Pseudomonas aeruginosa secY Protein translocase subunit SecY [Q9HWF5]

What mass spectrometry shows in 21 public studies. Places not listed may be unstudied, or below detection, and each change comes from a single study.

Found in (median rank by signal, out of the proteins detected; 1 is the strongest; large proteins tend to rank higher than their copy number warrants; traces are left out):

* cultured cells (Pseudomonas aeruginosa with Pseudomonas phage WCHPA-P1) [#240 of 3400 (1 study)]
* intracellular in epithelial cells (Pseudomonas aeruginosa with Homo sapiens) [#340 of 4200 (1 study)]
* cultured cells (Pseudomonas aeruginosa with Pseudomonas phage phiKZ) [#350 of 3000 (2 studies, 330 to 360)]
* cultured cells [#440 of 2700 (16 studies, middle half 370 to 690)]
* pellicle biofilm [#1200 of 1800 (1 study)]

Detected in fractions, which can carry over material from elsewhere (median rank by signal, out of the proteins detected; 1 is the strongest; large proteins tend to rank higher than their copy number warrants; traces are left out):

* cultured cells, membranes [#400 of 3600 (1 study)]
* cultured cells, extracellular vesicles [#330 of 1500 (2 studies, 260 to 390)]

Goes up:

* carbenicillin (4 h) vs untreated 4 h control [Pseudomonas aeruginosa clinical isolate LESB58 grown in cation-adjusted Mueller-Hinton broth]: 1.8x (n=4)
* oxaborole-resistant mutant 10 vs wild type [Pseudomonas aeruginosa cultured in LB medium to early stationary phase]: 1.9x (n=4)
* oxaborole-resistant mutant 11 vs wild type [Pseudomonas aeruginosa cultured in LB medium to early stationary phase]: 1.6x (n=4)
* nutrient-replete growth vs 48 h nitrogen starvation [Pseudomonas aeruginosa UCBPP-PA14 cells in MOPS minimal medium]: 2x (n=4)

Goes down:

* 10 µM D3 vs DMSO [Pseudomonas aeruginosa PAO1 cells]: 1.9x (n=4)